Title: rpoB (DNA-directed RNA polymerase subunit beta) in Akkermansia muciniphila [B2UQY2]

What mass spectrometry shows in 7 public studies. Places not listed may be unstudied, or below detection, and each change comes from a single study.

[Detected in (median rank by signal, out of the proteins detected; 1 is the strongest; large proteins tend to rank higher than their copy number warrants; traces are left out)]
- cultured cells: no. 7 of 1300 (5 studies, 2 to 180)
- feces (Mus musculus with Bacteroides caecimuris with Akkermansia muciniphila): no. 1100 of 3900 (1 study)

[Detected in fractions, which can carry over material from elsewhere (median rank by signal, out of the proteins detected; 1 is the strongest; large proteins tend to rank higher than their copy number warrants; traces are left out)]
- cultured cells, extracellular vesicles: no. 46 of 1200 (1 study)
- cultured cells, EV-free supernatant: no. 180 of 1000 (1 study)

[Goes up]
- added Akkermansia muciniphila vs Bacteroides caecimuris alone, in control mice [feces of gnotobiotic mice colonized with Bacteroides caecimuris]: quantified only in wild type, +Akkermansia (n=6)
- added Akkermansia muciniphila vs Bacteroides caecimuris alone, in Hsp60-deleted mice [feces of gnotobiotic mice colonized with Bacteroides caecimuris]: quantified only in Hsp60 deletion, +Akkermansia (n=6)